Chlorocebus sabaeus CD109 (CD109 molecule)

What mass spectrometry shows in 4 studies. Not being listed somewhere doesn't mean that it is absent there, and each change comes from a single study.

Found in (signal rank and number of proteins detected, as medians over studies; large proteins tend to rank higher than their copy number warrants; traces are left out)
Vero E6 cells: rank 1600 of 5100 (2 studies, 1300 to 2000)
Vero E6 cells (Chlorocebus sabaeus with Severe acute respiratory syndrome coronavirus 2): rank 2000 of 4400 (3 studies, 1800 to 2600)
COS-7 cells: rank 3700 of 7900 (1 study)